VPS24 – Vacuolar protein-sorting-associated protein 24 in Saccharomyces cerevisiae

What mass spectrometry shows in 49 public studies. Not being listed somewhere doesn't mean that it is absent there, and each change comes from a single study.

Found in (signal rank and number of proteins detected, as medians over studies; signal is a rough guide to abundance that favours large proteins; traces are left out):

- colonies; #1300 of 2500 (1 study)
- cultured cells; #1600 of 3700 (42 studies, middle half 1300 to 2200)

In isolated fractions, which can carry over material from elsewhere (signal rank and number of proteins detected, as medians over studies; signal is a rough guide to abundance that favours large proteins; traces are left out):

- cultured cells, crude membranes; #770 of 3500 (1 study)

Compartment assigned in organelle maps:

- endosome; yeast cells

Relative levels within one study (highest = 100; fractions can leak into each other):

- fractions of cultured cells: crude membranes 100, whole 91, ER membranes, Rtn1 immunoisolation 39, carbonate-washed membranes 23

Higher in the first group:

- Saccharomyces cerevisiae cells | 42 °C for 60 min vs 25 °C, Hsf1-depleted Msn2/4-deleted cells | 3.4x (n=3)
- Saccharomyces cerevisiae cells | 37 °C for 60 min vs 25 °C, Hsf1-depleted Msn2/4-deleted cells | 2.2x (n=3)
- haploid Saccharomyces cerevisiae cells grown in SCD medium | prior heat shock vs no heat shock, 1 h glucose starvation | 1.8x (n=4)
- mitochondria isolated from Saccharomyces cerevisiae YPH499 cells | 37 °C vs 23 °C in wild type | 1.9x (n=4)

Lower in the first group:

- chromatin fraction of alpha-factor G1-arrested Saccharomyces cerevisiae cells | Zeocin vs untreated, in wild-type cells | 1.7x (n=3)

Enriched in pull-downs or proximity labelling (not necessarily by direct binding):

- anti-FLAG pull-downs from lysed mitochondria of Saccharomyces cerevisiae | Phb2-FLAG pull-down vs untagged wild-type control, LDS elution | 8.2x (n=3)